## SORBS1, Sorbin and SH3 domain containing 1, Bos taurus [A0A3Q1LRD5]

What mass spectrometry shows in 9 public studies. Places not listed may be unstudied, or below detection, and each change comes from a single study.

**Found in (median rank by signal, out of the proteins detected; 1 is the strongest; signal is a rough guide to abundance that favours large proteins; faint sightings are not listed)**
- arcuate nucleus: #430 of 4300 (1 study)
- blastocyst: #750 of 2200 (2 studies, 450 to 1000)
- testis: #3000 of 4400 (1 study)

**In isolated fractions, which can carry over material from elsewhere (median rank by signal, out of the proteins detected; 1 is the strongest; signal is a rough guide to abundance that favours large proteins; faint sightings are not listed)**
- oviduct, decellularized extracellular matrix: #270 of 2500 (1 study)
- ovarian medulla, decellularized extracellular matrix: #360 of 2200 (1 study)
- heart, mitochondria: #570 of 3500 (1 study)

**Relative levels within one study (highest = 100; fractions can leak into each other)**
- oviduct decellularized extracellular matrix 100, ovarian medulla decellularized extracellular matrix 74, ovarian cortex decellularized extracellular matrix 41, endometrium decellularized extracellular matrix 20

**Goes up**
- blastocyst vs 8-12 cell stage, in pools of 4 in vivo-developed embryos from Holstein donor cows: quantified only in blastocyst (n=4)
- conventional differentiation medium vs undifferentiated myoblasts in myoblast medium, in primary bovine myoblast lines derived from skeletal muscle and expanded in culture: 1.5-fold (n=2)

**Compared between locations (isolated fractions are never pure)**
- endometrium vs oviduct, in Bos taurus decellularized extracellular matrix: 5-fold lower (n=10)
- outer cortex region 1 vs outer cortex region 2, in soluble fraction of lens cortex fiber cells from bovine lenses: 1.6-fold lower (n=4)
- ovarian cortex vs ovarian medulla, in Bos taurus decellularized extracellular matrix: 1.8-fold lower (n=10)